**FOLB2 – Dihydroneopterin aldolase 2, Arabidopsis thaliana**

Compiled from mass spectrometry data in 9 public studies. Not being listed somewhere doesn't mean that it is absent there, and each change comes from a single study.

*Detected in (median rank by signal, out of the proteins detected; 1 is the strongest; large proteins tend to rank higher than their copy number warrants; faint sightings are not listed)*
- seed  rank 2100 of 7800 (1 study)
- whole plant  rank 1900 of 4900 (3 studies, 1500 to 2400)
- seedling  rank 3100 of 5500 (4 studies, 2700 to 3400)

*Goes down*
- pNHP1 line vs wild type — leaves of 28-day-old Arabidopsis thaliana plants — 2.4x (n=3)
- pNHP2 line vs wild type — leaves of 28-day-old Arabidopsis thaliana plants — 3.2x (n=3)
- nitrogen starvation vs control with nitrogen — Arabidopsis thaliana Col-0 plants — 5.1x (n=4)
- nitrogen starvation vs control with nitrogen, in atg5 knockout — Arabidopsis thaliana plants — 1.5x (n=4)